## Cycloheptanecarboxylic acid

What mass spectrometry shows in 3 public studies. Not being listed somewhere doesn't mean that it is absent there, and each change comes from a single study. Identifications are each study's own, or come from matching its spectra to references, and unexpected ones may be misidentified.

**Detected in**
- pancreas (Homo sapiens) | 1 study
- blood serum (Homo sapiens) | 1 study
- blood plasma (Homo sapiens) | 1 study